## Mus musculus Axin2 (Axin-2) [O88566]

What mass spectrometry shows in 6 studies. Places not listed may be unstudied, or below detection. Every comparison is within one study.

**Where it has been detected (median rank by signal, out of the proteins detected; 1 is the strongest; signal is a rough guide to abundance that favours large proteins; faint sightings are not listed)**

• hepatoma cells — no. 3100 of 8600 (1 study)
• MH22a cells — no. 3500 of 6300 (1 study)
• Hepa 1-6 cells — no. 4100 of 7800 (1 study)

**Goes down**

• 6-AN/Cys@ZIF-8 (24 h) vs untreated — mouse Hepa1-6 hepatoma cells — 2.6-fold (n=4)
• 4F mini-oocytes (day 21) vs in vivo fully grown oocytes — oocyte-like cells (mini-oocytes) induced in culture from mouse embryonic stem cells vs fully grown oocytes collected from ovaries of mice — quantified only in In vivo oocytes (n=3)
• 8F mini-oocytes (day 21) vs in vivo fully grown oocytes — oocyte-like cells (mini-oocytes) induced in culture from mouse embryonic stem cells vs fully grown oocytes collected from ovaries of mice — quantified only in In vivo oocytes (n=3)

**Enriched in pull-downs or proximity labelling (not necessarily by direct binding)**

• PSD95 intrabody-TurboID vs control TurboID, wild-type mice, 6 months — biotinylated proteins captured from hippocampal CA1 pyramidal neurons of mice — quantified only in WT 6m PSD95 (n=4)

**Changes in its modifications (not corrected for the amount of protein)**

• S571 phosphorylation (O88566): 72 h of epiblast-like cell induction vs untreated — mouse embryonic stem cells (E14TG2a) differentiated towards epiblast-like cells — quantified only in 0 min (n=4)
• S70 phosphorylation (O88566): 72 h of epiblast-like cell induction vs untreated — mouse embryonic stem cells (E14TG2a) differentiated towards epiblast-like cells — 3.8-fold lower (n=4)